# ARFGAP2 (ADP-ribosylation factor GTPase-activating protein 2), Bos taurus

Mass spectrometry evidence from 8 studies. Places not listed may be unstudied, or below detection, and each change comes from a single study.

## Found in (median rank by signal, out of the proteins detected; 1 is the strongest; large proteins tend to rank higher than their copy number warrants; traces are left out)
testis	#1800 of 4400 (1 study)
rumen epithelium	#1600 of 3000 (1 study)
blastocyst	#1300 of 2000 (1 study)
myoblasts	#2100 of 4800 (1 study)
MDBK cells	#1800 of 3100 (1 study)
MDBK cells (Bos taurus with Caprine alphaherpesvirus 1)	#1800 of 3100 (1 study)
arcuate nucleus	#2300 of 4300 (1 study)
granulosa cells	#2600 of 4100 (1 study)
kidney	#3000 of 5200 (1 study)

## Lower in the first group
conventional differentiation medium vs undifferentiated myoblasts in myoblast medium — primary bovine myoblast lines derived from skeletal muscle and expanded in culture — 1.5× (n=2)